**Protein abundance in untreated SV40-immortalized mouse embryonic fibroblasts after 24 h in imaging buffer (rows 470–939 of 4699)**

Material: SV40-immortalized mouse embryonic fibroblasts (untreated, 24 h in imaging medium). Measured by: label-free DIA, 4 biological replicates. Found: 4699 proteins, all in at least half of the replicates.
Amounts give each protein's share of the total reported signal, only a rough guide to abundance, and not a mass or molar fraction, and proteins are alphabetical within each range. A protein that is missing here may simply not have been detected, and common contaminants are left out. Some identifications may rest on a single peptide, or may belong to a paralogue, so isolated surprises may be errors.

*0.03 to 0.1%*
Actl6a Actin-like protein 6A [Q9Z2N8]
Adss2 Adenylosuccinate synthetase isozyme 2 [P46664]
Ak2 Adenylate kinase 2, mitochondrial [Q9WTP6]
Alyref THO complex subunit 4 [O08583]
Asns Asparagine synthetase [glutamine-hydrolyzing] [Q61024]
Atp6v1b2 V-type proton ATPase subunit B, brain isoform [P62814]
Bub3 Mitotic checkpoint protein BUB3 [Q9WVA3]
Bzw1 eIF5-mimic protein 2 [Q9CQC6]
Cand1 Cullin-associated NEDD8-dissociated protein 1 [Q6ZQ38]
Capn2 Calpain-2 catalytic subunit [O08529]
Cast Calpastatin [P51125]
Cavin2 Caveolae-associated protein 2 [Q63918]
Cd63 CD63 antigen [P41731]
Cdk2 Cyclin-dependent kinase 2 [P97377]
Cnn2 Calponin-2 [Q08093]
Cnn3 Calponin-3 [Q9DAW9]
Colgalt1 Procollagen galactosyltransferase 1 [Q8K297]
Copa Coatomer subunit alpha [Q8CIE6]
Cox5a Cytochrome c oxidase subunit 5A, mitochondrial [P12787]
Cox5b Cytochrome c oxidase subunit 5B, mitochondrial [P19536]
Ctsb Cathepsin B [P10605]
Cycs Cytochrome c, somatic [P62897]
Dbi Acyl-CoA-binding protein [P31786]
Ddx17 Probable ATP-dependent RNA helicase DDX17 [Q501J6]
Des Desmin [P31001]
Dlat Dihydrolipoyllysine-residue acetyltransferase component of pyruvate dehydrogenase complex, mitochondrial [Q8BMF4]
Dnm1l Dynamin-1-like protein [Q8K1M6]
Eif2s3x Eukaryotic translation initiation factor 2 subunit 3, X-linked [Q9Z0N1]
Eif3a Eukaryotic translation initiation factor 3 subunit A [P23116]
Eif3b Eukaryotic translation initiation factor 3 subunit B [Q8JZQ9]
Eif3c Eukaryotic translation initiation factor 3 subunit C [Q8R1B4]
Eif3j1/Eif3j2 Eukaryotic translation initiation factor 3 subunit J-A [Q3UGC7]
Eif4g1 Eukaryotic translation initiation factor 4 gamma 1 [Q6NZJ6]
Eif5 Eukaryotic translation initiation factor 5 [P59325]
Etfa Electron transfer flavoprotein subunit alpha, mitochondrial [Q99LC5]
Etfb Electron transfer flavoprotein subunit beta [Q9DCW4]
Ewsr1 RNA-binding protein EWS [Q61545]
Fasn Fatty acid synthase [P19096]
Fbl rRNA 2'-O-methyltransferase fibrillarin [P35550]
Fkbp3 Peptidyl-prolyl cis-trans isomerase FKBP3 [Q62446]
Fn1 Fibronectin [P11276]
Ganab Neutral alpha-glucosidase AB [Q8BHN3]
Glo1 Lactoylglutathione lyase [Q9CPU0]
Gmps GMP synthase [glutamine-hydrolyzing] [Q3THK7]
Got1 Aspartate aminotransferase, cytoplasmic [P05201]
Gspt1 Eukaryotic peptide chain release factor GTP-binding subunit ERF3A [Q8R050]
Gtf3c4 General transcription factor 3C polypeptide 4 [Q8BMQ2]
H2ac21 Histone H2A type 2-B [Q64522]
H3c2 Histone H3.2 [P84228]
Hars1 Histidine--tRNA ligase, cytoplasmic [Q61035]
Hint1 Adenosine 5'-monophosphoramidase HINT1 [P70349]
Hsd17b12 Very-long-chain 3-oxoacyl-CoA reductase [O70503]
Hyou1 Hypoxia up-regulated protein 1 [Q9JKR6]
Igf2bp2 Insulin-like growth factor 2 mRNA-binding protein 2 [Q5SF07]
Khdrbs1 KH domain-containing, RNA-binding, signal transduction-associated protein 1 [Q60749]
Lasp1 LIM and SH3 domain protein 1 [Q61792]
Lbr Delta(14)-sterol reductase LBR [Q3U9G9]
Lrp1 Prolow-density lipoprotein receptor-related protein 1 [Q91ZX7]
Magi2 Membrane-associated guanylate kinase, WW and PDZ domain-containing protein 2 [Q9WVQ1]
Map1s Microtubule-associated protein 1S [Q8C052]
Mapk1 Mitogen-activated protein kinase 1 [P63085]
Mcm4 DNA replication licensing factor MCM4 [P49717]
Mcm6 DNA replication licensing factor MCM6 [P97311]
Mthfd1l Monofunctional C1-tetrahydrofolate synthase, mitochondrial [Q3V3R1]
Nop58 Nucleolar protein 58 [Q6DFW4]
Nsun2 RNA cytosine C(5)-methyltransferase NSUN2 [Q1HFZ0]
Nudc Nuclear migration protein nudC [O35685]
P4ha1 Prolyl 4-hydroxylase subunit alpha-1 [Q60715]
Pafah1b1 Platelet-activating factor acetylhydrolase IB subunit beta [P63005]
Pbdc1 Protein PBDC1 [Q9D0B6]
Prkcsh Glucosidase 2 subunit beta [O08795]
Psma6 Proteasome subunit alpha type-6 [Q9QUM9]
Psmb1 Proteasome subunit beta type-1 [O09061]
Psmb4 Proteasome subunit beta type-4 [P99026]
Psmd11 26S proteasome non-ATPase regulatory subunit 11 [Q8BG32]
Psmd4 26S proteasome non-ATPase regulatory subunit 4 [O35226]
Psmd5 26S proteasome non-ATPase regulatory subunit 5 [Q8BJY1]
Puf60 Poly(U)-binding-splicing factor PUF60 [Q3UEB3]
Rab5a Ras-related protein Rab-5A [Q9CQD1]
Rab6a Ras-related protein Rab-6A [P35279]
Rbm25 RNA-binding protein 25 [B2RY56]
Rpn2 Dolichyl-diphosphooligosaccharide--protein glycosyltransferase subunit 2 [Q9DBG6]
Ruvbl2 RuvB-like 2 [Q9WTM5]
Sar1a Small COPII coat GTPase SAR1A [P36536]
Sec61a2 Protein transport protein Sec61 subunit alpha isoform 2 [Q9JLR1]
Sec61g Protein transport protein Sec61 subunit gamma [P60060]
Septin2 Septin-2 [P42208]
Serbp1 SERPINE1 mRNA-binding protein 1 [Q9CY58]
Sf3b1 Splicing factor 3B subunit 1 [Q99NB9]
Sf3b3 Splicing factor 3B subunit 3 [Q921M3]
Slc12a2 Solute carrier family 12 member 2 [P55012]
Snd1 Staphylococcal nuclease domain-containing protein 1 [Q78PY7]
Snrpc U1 small nuclear ribonucleoprotein C [Q62241]
Snx3 Sorting nexin-3 [O70492]
Sub1 Activated RNA polymerase II transcriptional coactivator p15 [P11031]
Tagln Transgelin [P37804]
Tbc1d15 TBC1 domain family member 15 [Q9CXF4]
Tuba4a Tubulin alpha-4A chain [P68368]
Txnl1 Thioredoxin-like protein 1 [Q8CDN6]
Uap1l1 UDP-N-acetylhexosamine pyrophosphorylase-like protein 1 [Q3TW96]
Ube2i SUMO-conjugating enzyme UBC9 [P63280]
Usp14 Ubiquitin carboxyl-terminal hydrolase 14 [Q9JMA1]
Vapa Vesicle-associated membrane protein-associated protein A [Q9WV55]
Vapb Vesicle-associated membrane protein-associated protein B [Q9QY76]
Vat1 Synaptic vesicle membrane protein VAT-1 homolog [Q62465]
Vdac3 Non-selective voltage-gated ion channel VDAC3 [Q60931]
Vrk1 Serine/threonine-protein kinase VRK1 [Q80X41]
Ybx3 Y-box-binding protein 3 [Q9JKB3]
Ywhaq 14-3-3 protein theta [P68254]

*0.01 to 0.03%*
Aacs Acetoacetyl-CoA synthetase [Q9D2R0]
Abracl Costars family protein ABRACL [Q4KML4]
Acaa1a 3-ketoacyl-CoA thiolase A, peroxisomal [Q921H8]
Acadl Long-chain specific acyl-CoA dehydrogenase, mitochondrial [P51174]
Acat1 Acetyl-CoA acetyltransferase, mitochondrial [Q8QZT1]
Acat2 Acetyl-CoA acetyltransferase, cytosolic [Q8CAY6]
Acot9 Acyl-coenzyme A thioesterase 9, mitochondrial [Q9R0X4]
Acp1 Low molecular weight phosphotyrosine protein phosphatase [Q9D358]
Actn1 Alpha-actinin-1 [Q7TPR4]
Actr1b Beta-centractin [Q8R5C5]
Actr3 Actin-related protein 3 [Q99JY9]
Adh5 Alcohol dehydrogenase class-3 [P28474]
Adk Adenosine kinase [P55264]
Afg3l2 Mitochondrial inner membrane m-AAA protease component AFG3L2 [Q8JZQ2]
Ahcyl1 S-adenosylhomocysteine hydrolase-like protein 1 [Q80SW1]
Ahsa1 Activator of 90 kDa heat shock protein ATPase homolog 1 [Q8BK64]
Aifm1 Apoptosis-inducing factor 1, mitochondrial [Q9Z0X1]
Aimp1 Aminoacyl tRNA synthase complex-interacting multifunctional protein 1 [P31230]
Aimp2 Aminoacyl tRNA synthase complex-interacting multifunctional protein 2 [Q8R010]
Akr1a1 Aldo-keto reductase family 1 member A1 [Q9JII6]
Alcam CD166 antigen [Q61490]
Aldh1b1 Aldehyde dehydrogenase X, mitochondrial [Q9CZS1]
Aldh1l2 Mitochondrial 10-formyltetrahydrofolate dehydrogenase [Q8K009]
Aldh2 Aldehyde dehydrogenase, mitochondrial [P47738]
Amdhd2 N-acetylglucosamine-6-phosphate deacetylase [Q8JZV7]
Anxa4 Annexin A4 [P97429]
Anxa7 Annexin A7 [Q07076]
Ap2m1 AP-2 complex subunit mu [P84091]
Api5 Apoptosis inhibitor 5 [O35841]
Arcn1 Coatomer subunit delta [Q5XJY5]
Arf6 ADP-ribosylation factor 6 [P62331]
Arfgap2 ADP-ribosylation factor GTPase-activating protein 2 [Q99K28]
Arhgap1 Rho GTPase-activating protein 1 [Q5FWK3]
Arid1a AT-rich interactive domain-containing protein 1A [A2BH40]
Arl6ip5 PRA1 family protein 3 [Q8R5J9]
Arpc2 Actin-related protein 2/3 complex subunit 2 [Q9CVB6]
Arpc5 Actin-related protein 2/3 complex subunit 5 [Q9CPW4]
Asah1 Acid ceramidase [Q9WV54]
Atp1b3 Sodium/potassium-transporting ATPase subunit beta-3 [P97370]
Atp2a2 Sarcoplasmic/endoplasmic reticulum calcium ATPase 2 [O55143]
Atp5if1 ATPase inhibitor, mitochondrial [O35143]
Atp5mg ATP synthase F(0) complex subunit g, mitochondrial [Q9CPQ8]
Atp5pb ATP synthase peripheral stalk subunit b, mitochondrial [Q9CQQ7]
Atp5pf ATP synthase peripheral stalk subunit F6, mitochondrial [P97450]
Atp6v0d1 V-type proton ATPase subunit d 1 [P51863]
Atp6v1a V-type proton ATPase catalytic subunit A [P50516]
B2m Beta-2-microglobulin [P01887]
Bag1 BAG family molecular chaperone regulator 1 [Q60739]
Bclaf1 Bcl-2-associated transcription factor 1 [Q8K019]
Blmh Bleomycin hydrolase [Q8R016]
Brms1l Breast cancer metastasis-suppressor 1-like protein [Q3U1T3]
Bsg Basigin [P18572]
Btf3 Transcription factor BTF3 [Q64152]
Camk2d Calcium/calmodulin-dependent protein kinase type II subunit delta [Q6PHZ2]
Capg Macrophage-capping protein [P24452]
Carmil2 Capping protein, Arp2/3 and myosin-I linker protein 2 [Q3V3V9]
Cars1 Cysteine--tRNA ligase, cytoplasmic [Q9ER72]
Cdc42 Cell division control protein 42 homolog [P60766]
Cdk11b Cyclin-dependent kinase 11B [P24788]
Cdv3 Protein CDV3 [Q4VAA2]
Chmp4b Charged multivesicular body protein 4b [Q9D8B3]
Clic4 Chloride intracellular channel protein 4 [Q9QYB1]
Clta Clathrin light chain A [O08585]
Cnot11 CCR4-NOT transcription complex subunit 11 [Q9CWN7]
Cnpy2 Protein canopy homolog 2 [Q9QXT0]
Cog6 Conserved oligomeric Golgi complex subunit 6 [Q8R3I3]
Col1a1 Collagen alpha-1(I) chain [P11087]
Copb2 Coatomer subunit beta' [O55029]
Copg1 Coatomer subunit gamma-1 [Q9QZE5]
Copz1 Coatomer subunit zeta-1 [P61924]
Coro1c Coronin-1C [Q9WUM4]
Cox7a2 Cytochrome c oxidase subunit 7A2, mitochondrial [P48771]
Cpne1 Copine-1 [Q8C166]
Cpne3 Copine-3 [Q8BT60]
Cpsf1 Cleavage and polyadenylation specificity factor subunit 1 [Q9EPU4]
Cpsf6 Cleavage and polyadenylation specificity factor subunit 6 [Q6NVF9]
Crkl Crk-like protein [P47941]
Cse1l Exportin-2 [Q9ERK4]
Csrp1 Cysteine and glycine-rich protein 1 [P97315]
Cstb Cystatin-B [Q62426]
Ctnna1 Catenin alpha-1 [P26231]
Ctnnb1 Catenin beta-1 [Q02248]
Ctsa Lysosomal protective protein [P16675]
Ctsd Cathepsin D [P18242]
Cttn Src substrate cortactin [Q60598]
Dab2ip Disabled homolog 2-interacting protein [Q3UHC7]
Dad1 Dolichyl-diphosphooligosaccharide--protein glycosyltransferase subunit DAD1 [P61804]
Dazap1 DAZ-associated protein 1 [Q9JII5]
Dctn2 Dynactin subunit 2 [Q99KJ8]
Ddb1 DNA damage-binding protein 1 [Q3U1J4]
Ddi2 Protein DDI1 homolog 2 [A2ADY9]
Ddx19a ATP-dependent RNA helicase DDX19A [Q61655]
Ddx39b Spliceosome RNA helicase Ddx39b [Q9Z1N5]
Ddx6 Probable ATP-dependent RNA helicase DDX6 [P54823]
Dek Protein DEK [Q7TNV0]
Dhfr Dihydrofolate reductase [P00375]
Dhx15 ATP-dependent RNA helicase DHX15 [O35286]
Dkc1 H/ACA ribonucleoprotein complex subunit DKC1 [Q9ESX5]
Dlst Dihydrolipoyllysine-residue succinyltransferase component of 2-oxoglutarate dehydrogenase complex, mitochondrial [Q9D2G2]
Dnaja1 DnaJ homolog subfamily A member 1 [P63037]
Dnm2 Dynamin-2 [P39054]
Dnttip2 Deoxynucleotidyltransferase terminal-interacting protein 2 [Q8R2M2]
Drg2 Developmentally-regulated GTP-binding protein 2 [Q9QXB9]
Dync1li1 Cytoplasmic dynein 1 light intermediate chain 1 [Q8R1Q8]
Edf1 Endothelial differentiation-related factor 1 [Q9JMG1]
Ehd1 EH domain-containing protein 1 [Q9WVK4]
Eif1 Eukaryotic translation initiation factor 1 [P48024]
Eif1ax Eukaryotic translation initiation factor 1A, X-chromosomal [Q8BMJ3]
Eif2a Eukaryotic translation initiation factor 2A [Q8BJW6]
Eif3d Eukaryotic translation initiation factor 3 subunit D [O70194]
Eif3e Eukaryotic translation initiation factor 3 subunit E [P60229]
Eif3h Eukaryotic translation initiation factor 3 subunit H [Q91WK2]
Eif3i Eukaryotic translation initiation factor 3 subunit I [Q9QZD9]
Eif3k Eukaryotic translation initiation factor 3 subunit K [Q9DBZ5]
Eif3l Eukaryotic translation initiation factor 3 subunit L [Q8QZY1]
Eif4e Eukaryotic translation initiation factor 4E [P63073]
Elob Elongin-B [P62869]
Emd Emerin [O08579]
Epb41l3 Band 4.1-like protein 3 [Q9WV92]
Esyt1 Extended synaptotagmin-1 [Q3U7R1]
Fdps Farnesyl pyrophosphate synthase [Q920E5]
Fh Fumarate hydratase, mitochondrial [P97807]
Fkbp10 Peptidyl-prolyl cis-trans isomerase FKBP10 [Q61576]
Fkbp2 Peptidyl-prolyl cis-trans isomerase FKBP2 [P45878]
Fkbp4 Peptidyl-prolyl cis-trans isomerase FKBP4 [P30416]
Fubp1 Far upstream element-binding protein 1 [Q91WJ8]
G3bp1 Ras GTPase-activating protein-binding protein 1 [P97855]
G6pdx Glucose-6-phosphate 1-dehydrogenase X [Q00612]
Galk1 Galactokinase [Q9R0N0]
Gar1 H/ACA ribonucleoprotein complex subunit 1 [Q9CY66]
Get3 ATPase GET3 [O54984]
Gfm1 Elongation factor G, mitochondrial [Q8K0D5]
Ghitm Growth hormone-inducible transmembrane protein [Q91VC9]
Gimap5 GTPase IMAP family member 5 [Q8BWF2]
Glmp Glycosylated lysosomal membrane protein [Q9JHJ3]
Glrx3 Glutaredoxin-3 [Q9CQM9]
Gls Glutaminase kidney isoform, mitochondrial [D3Z7P3]
Golim4 Golgi integral membrane protein 4 [Q8BXA1]
Gpi Glucose-6-phosphate isomerase [P06745]
Gpnmb Transmembrane glycoprotein NMB [Q99P91]
Gps1 COP9 signalosome complex subunit 1 [Q99LD4]
Gstm1 Glutathione S-transferase Mu 1 [P10649]
Gstz1 Maleylacetoacetate isomerase [Q9WVL0]
H2ax Histone H2AX [P27661]
H3-5/H3-3a Histone H3.3C [P02301]
Hadh Hydroxyacyl-coenzyme A dehydrogenase, mitochondrial [Q61425]
Hadha Trifunctional enzyme subunit alpha, mitochondrial [Q8BMS1]
Hand2 Heart- and neural crest derivatives-expressed protein 2 [Q61039]
Hdgfl3 Hepatoma-derived growth factor-related protein 3 [Q9JMG7]
Hdlbp Vigilin [Q8VDJ3]
Hk1 Hexokinase-1 [P17710]
Hk2 Hexokinase-2 [O08528]
Hmga2 High mobility group protein HMGI-C [P52927]
Hmgb3 High mobility group protein B3 [O54879]
Hmgn1 Non-histone chromosomal protein HMG-14 [P18608]
Hmox2 Heme oxygenase 2 [O70252]
Hnrnpa0 Heterogeneous nuclear ribonucleoprotein A0 [Q9CX86]
Hnrnpul2 Heterogeneous nuclear ribonucleoprotein U-like protein 2 [Q00PI9]
Hp1bp3 Heterochromatin protein 1-binding protein 3 [Q3TEA8]
Hprt1 Hypoxanthine-guanine phosphoribosyltransferase [P00493]
Hsd17b10 3-hydroxyacyl-CoA dehydrogenase type-2 [O08756]
Hsd17b4 Peroxisomal multifunctional enzyme type 2 [P51660]
Hspa4l Heat shock 70 kDa protein 4L [P48722]
Idh1 Isocitrate dehydrogenase [NADP] cytoplasmic [O88844]
Idh2 Isocitrate dehydrogenase [NADP], mitochondrial [P54071]
Ifitm2 Interferon-induced transmembrane protein 2 [Q99J93]
Igf2r Cation-independent mannose-6-phosphate receptor [Q07113]
Ilf2 Interleukin enhancer-binding factor 2 [Q9CXY6]
Ilf3 Interleukin enhancer-binding factor 3 [Q9Z1X4]
Ilk Scaffold protein ILK [O55222]
Immt MICOS complex subunit Mic60 [Q8CAQ8]
Impa1 Inositol monophosphatase 1 [O55023]
Ipo4 Importin-4 [Q8VI75]
Iqgap1 Ras GTPase-activating-like protein IQGAP1 [Q9JKF1]
Itgav Integrin alpha-V [P43406]
Itgb1 Integrin beta-1 [P09055]
Jpt2 Jupiter microtubule associated homolog 2 [Q6PGH2]
Kif23 Kinesin-like protein KIF23 [E9Q5G3]
Lman1 Protein ERGIC-53 [Q9D0F3]
Lman2 Vesicular integral-membrane protein VIP36 [Q9DBH5]
Lonp1 Lon protease homolog, mitochondrial [Q8CGK3]
Magoh Protein mago nashi homolog [P61327]
Manf Mesencephalic astrocyte-derived neurotrophic factor [Q9CXI5]
Maoa Amine oxidase [flavin-containing] A [Q64133]
Mapre1 Microtubule-associated protein RP/EB family member 1 [Q61166]
Marcks Myristoylated alanine-rich C-kinase substrate [P26645]
Mars1 Methionine--tRNA ligase, cytoplasmic [Q68FL6]
Matr3 Matrin-3 [Q8K310]
Mlec Malectin [Q6ZQI3]
Mrpl12 Large ribosomal subunit protein bL12m [Q9DB15]
Mrps14 Small ribosomal subunit protein uS14m [Q9CR88]
Mrto4 mRNA turnover protein 4 homolog [Q9D0I8]
Msmo1 Methylsterol monooxygenase 1 [Q9CRA4]
Mtap S-methyl-5'-thioadenosine phosphorylase [Q9CQ65]
Mtch2 Mitochondrial carrier homolog 2 [Q791V5]
Mtpn Myotrophin [P62774]
Myef2 Myelin expression factor 2 [Q8C854]
Myo1c Unconventional myosin-Ic [Q9WTI7]
Naa15 N-alpha-acetyltransferase 15, NatA auxiliary subunit [Q80UM3]
Nabp2 SOSS complex subunit B1 [Q8R2Y9]
Nasp Nuclear autoantigenic sperm protein [Q99MD9]
Ncapd2 Condensin complex subunit 1 [Q8K2Z4]
Ncaph Condensin complex subunit 2 [Q8C156]
Ndufa4 Cytochrome c oxidase subunit NDUFA4 [Q62425]
Ndufs1 NADH-ubiquinone oxidoreductase 75 kDa subunit, mitochondrial [Q91VD9]
Ndufs2 NADH dehydrogenase [ubiquinone] iron-sulfur protein 2, mitochondrial [Q91WD5]
Ndufs3 NADH dehydrogenase [ubiquinone] iron-sulfur protein 3, mitochondrial [Q9DCT2]
Nexn Nexilin [Q7TPW1]
Nit2 Omega-amidase NIT2 [Q9JHW2]
Nop56 Nucleolar protein 56 [Q9D6Z1]
Nras GTPase NRas [P08556]
Nsfl1c NSFL1 cofactor p47 [Q9CZ44]
Nudt21 Cleavage and polyadenylation specificity factor subunit 5 [Q9CQF3]
Nudt3 Diphosphoinositol polyphosphate phosphohydrolase 1 [Q9JI46]
Nup214 Nuclear pore complex protein Nup214 [Q80U93]
Nup93 Nuclear pore complex protein Nup93 [Q8BJ71]
Nup98 Nuclear pore complex protein Nup98-Nup96 [Q6PFD9]
Nutf2 Nuclear transport factor 2 [P61971]
Oat Ornithine aminotransferase, mitochondrial [P29758]
Ola1 Obg-like ATPase 1 [Q9CZ30]
Otub1 Ubiquitin thioesterase OTUB1 [Q7TQI3]
Oxsr1 Serine/threonine-protein kinase OSR1 [Q6P9R2]
Pacsin2 Protein kinase C and casein kinase substrate in neurons protein 2 [Q9WVE8]
Pafah1b2 Platelet-activating factor acetylhydrolase IB subunit alpha2 [Q61206]
Pcnp PEST proteolytic signal-containing nuclear protein [Q6P8I4]
Pdap1 28 kDa heat- and acid-stable phosphoprotein [Q3UHX2]
Pdcd6ip Programmed cell death 6-interacting protein [Q9WU78]
Pdia4 Protein disulfide-isomerase A4 [P08003]
Pdlim1 PDZ and LIM domain protein 1 [O70400]
Pdlim5 PDZ and LIM domain protein 5 [Q8CI51]
Pds5b Sister chromatid cohesion protein PDS5 homolog B [Q4VA53]
Pfas Phosphoribosylformylglycinamidine synthase [Q5SUR0]
Pfdn2 Prefoldin subunit 2 [O70591]
Pfkl ATP-dependent 6-phosphofructokinase, liver type [P12382]
Pfn2 Profilin-2 [Q9JJV2]
Pgls 6-phosphogluconolactonase [Q9CQ60]
Pgp Glycerol-3-phosphate phosphatase [Q8CHP8]
Pih1d1 PIH1 domain-containing protein 1 [Q9CQJ2]
Plod3 Multifunctional procollagen lysine hydroxylase and glycosyltransferase LH3 [Q9R0E1]
Pls3 Plastin-3 [Q99K51]
Plscr3 Phospholipid scramblase 3 [Q9JIZ9]
Por NADPH--cytochrome P450 reductase [P37040]
Ppp2r2a Serine/threonine-protein phosphatase 2A 55 kDa regulatory subunit B alpha isoform [Q6P1F6]
Prdx4 Peroxiredoxin-4 [O08807]
Prdx5 Peroxiredoxin-5, mitochondrial [P99029]
Prpf19 Pre-mRNA-processing factor 19 [Q99KP6]
Prpf3 U4/U6 small nuclear ribonucleoprotein Prp3 [Q922U1]
Prpf40a Pre-mRNA-processing factor 40 homolog A [Q9R1C7]
Prpf8 Pre-mRNA-processing-splicing factor 8 [Q99PV0]
Psip1 PC4 and SFRS1-interacting protein [Q99JF8]
Psma2 Proteasome subunit alpha type-2 [P49722]
Psmb2 Proteasome subunit beta type-2 [Q9R1P3]
Psmb5 Proteasome subunit beta type-5 [O55234]
Psmb7 Proteasome subunit beta type-7 [P70195]
Psmc4 26S proteasome regulatory subunit 6B [P54775]
Psmc6 26S proteasome regulatory subunit 10B [P62334]
Psmd1 26S proteasome non-ATPase regulatory subunit 1 [Q3TXS7]
Psmd12 26S proteasome non-ATPase regulatory subunit 12 [Q9D8W5]
Psmd13 26S proteasome non-ATPase regulatory subunit 13 [Q9WVJ2]
Psmd14 26S proteasome non-ATPase regulatory subunit 14 [O35593]
Psmd3 26S proteasome non-ATPase regulatory subunit 3 [P14685]
Psmd6 26S proteasome non-ATPase regulatory subunit 6 [Q99JI4]
Psmd7 26S proteasome non-ATPase regulatory subunit 7 [P26516]
Psmd8 26S proteasome non-ATPase regulatory subunit 8 [Q9CX56]
Psmd9 26S proteasome non-ATPase regulatory subunit 9 [Q9CR00]
Psme1 Proteasome activator complex subunit 1 [P97371]
Psph Phosphoserine phosphatase [Q99LS3]
Ptms Parathymosin [Q9D0J8]
Qki KH domain-containing RNA-binding protein QKI [Q9QYS9]
Rab10 Ras-related protein Rab-10 [P61027]
Rab14 Ras-related protein Rab-14 [Q91V41]
Rab18 Ras-related protein Rab-18 [P35293]
Rab2a Ras-related protein Rab-2A [P53994]
Rab8a Ras-related protein Rab-8A [P55258]
Rac1 Ras-related C3 botulinum toxin substrate 1 [P63001]
Rangap1 Ran GTPase-activating protein 1 [P46061]
Rap1a Ras-related protein Rap-1A [P62835]
Rars1 Arginine--tRNA ligase, cytoplasmic [Q9D0I9]
Rbbp4 Histone-binding protein RBBP4 [Q60972]
Rbm14 RNA-binding protein 14 [Q8C2Q3]
Rbm39 RNA-binding protein 39 [Q8VH51]
Rcc1 Regulator of chromosome condensation [Q8VE37]
Rcn3 Reticulocalbin-3 [Q8BH97]
Rdh13 Retinol dehydrogenase 13 [Q8CEE7]
Rpa2 Replication protein A 32 kDa subunit [Q62193]
Rpp38 Ribonuclease P protein subunit p38 [Q80UU2]
Rps27 Small ribosomal subunit protein eS27 [Q6ZWU9]
Rsl1d1 Ribosomal L1 domain-containing protein 1 [Q8BVY0]
Rsu1 Ras suppressor protein 1 [Q01730]
Rtcb RNA-splicing ligase RtcB homolog [Q99LF4]
Ruvbl1 RuvB-like 1 [P60122]
Safb Scaffold attachment factor B1 [D3YXK2]
Sart3 Spliceosome associated factor 3, U4/U6 recycling protein [Q9JLI8]
Scpep1 Retinoid-inducible serine carboxypeptidase [Q920A5]
Sec22b Vesicle-trafficking protein SEC22b [O08547]
Sec23a Protein transport protein Sec23A [Q01405]
Sec31a Protein transport protein Sec31A [Q3UPL0]
Sec61b Protein transport protein Sec61 subunit beta [Q9CQS8]
Septin11 Septin-11 [Q8C1B7]
Septin9 Septin-9 [Q80UG5]
Sgpl1 Sphingosine-1-phosphate lyase 1 [Q8R0X7]
Sh3gl1 Endophilin-A2 [Q62419]
Skp1 S-phase kinase-associated protein 1 [Q9WTX5]
Slc44a3 Choline transporter-like protein 3 [Q921V7]
Smc4 Structural maintenance of chromosomes protein 4 [Q8CG47]
Snrpa U1 small nuclear ribonucleoprotein A [Q62189]
Snrpa1 U2 small nuclear ribonucleoprotein A' [P57784]
Snrpd1 Small nuclear ribonucleoprotein Sm D1 [P62315]
Snrpe Small nuclear ribonucleoprotein E [P62305]
Snrpf Small nuclear ribonucleoprotein F [P62307]
Snrpg Small nuclear ribonucleoprotein G [P62309]
Snx1 Sorting nexin-1 [Q9WV80]
Snx12 Sorting nexin-12 [O70493]
Son Protein SON [Q9QX47]
Sri Sorcin [Q6P069]
Srp68 Signal recognition particle subunit SRP68 [Q8BMA6]
Srrm2 Serine/arginine repetitive matrix protein 2 [Q8BTI8]
Srrt Serrate RNA effector molecule homolog [Q99MR6]
Srsf6 Serine/arginine-rich splicing factor 6 [Q3TWW8]
Ssr3 Translocon-associated protein subunit gamma [Q9DCF9]
Ssr4 Translocon-associated protein subunit delta [Q62186]
Stt3a Dolichyl-diphosphooligosaccharide--protein glycosyltransferase subunit STT3A [P46978]
Stt3b Dolichyl-diphosphooligosaccharide--protein glycosyltransferase subunit STT3B [Q3TDQ1]
Sugt1 Protein SGT1 homolog [Q9CX34]
Supt16h FACT complex subunit SPT16 [Q920B9]
Taf5l TAF5-like RNA polymerase II p300/CBP-associated factor-associated factor 65 kDa subunit 5L [Q91WQ5]
Tbca Tubulin-specific chaperone A [P48428]
Tbce Tubulin-specific chaperone E [Q8CIV8]
Tcea1 Transcription elongation factor A protein 1 [P10711]
Tecr Very-long-chain enoyl-CoA reductase [Q9CY27]
Tfe3 Transcription factor E3 [Q64092]
Thrap3 Thyroid hormone receptor-associated protein 3 [Q569Z6]
Thy1 Thy-1 membrane glycoprotein [P01831]
Tln1 Talin-1 [P26039]
Tmed5 Transmembrane emp24 domain-containing protein 5 [Q9CXE7]
Tmed9 Transmembrane emp24 domain-containing protein 9 [Q99KF1]
Tmem43 Transmembrane protein 43 [Q9DBS1]
Tmod3 Tropomodulin-3 [Q9JHJ0]
Tnpo1 Transportin-1 [Q8BFY9]
Top1 DNA topoisomerase 1 [Q04750]
Tpd52l2 Tumor protein D54 [Q9CYZ2]
Tra2b Transformer-2 protein homolog beta [P62996]
Ttc23 Tetratricopeptide repeat protein 23 [Q8CHY7]
Tufm Elongation factor Tu, mitochondrial [Q8BFR5]
Txndc12 Thioredoxin domain-containing protein 12 [Q9CQU0]
Txndc17 Thioredoxin domain-containing protein 17 [Q9CQM5]
Txnrd1 Thioredoxin reductase 1, cytoplasmic [Q9JMH6]
Uba2 SUMO-activating enzyme subunit 2 [Q9Z1F9]
Ube2d3/Ube2d2 Ubiquitin-conjugating enzyme E2 D3 [P61079]
Ube2k Ubiquitin-conjugating enzyme E2 K [P61087]
Ube2l3 Ubiquitin-conjugating enzyme E2 L3 [P68037]
Umps Uridine 5'-monophosphate synthase [P13439]
Upf1 Regulator of nonsense transcripts 1 [Q9EPU0]
Uqcrc1 Cytochrome b-c1 complex subunit 1, mitochondrial [Q9CZ13]
Uqcrc2 Cytochrome b-c1 complex subunit 2, mitochondrial [Q9DB77]
Utp6 U3 small nucleolar RNA-associated protein 6 homolog [Q8VCY6]
Vps26a Vacuolar protein sorting-associated protein 26A [P40336]
Vwa8 von Willebrand factor A domain-containing protein 8 [Q8CC88]
Wdr43 WD repeat-containing protein 43 [Q6ZQL4]
Yipf5 Protein YIPF5 [Q9EQQ2]
Zranb2 Zinc finger Ran-binding domain-containing protein 2 [Q9R020]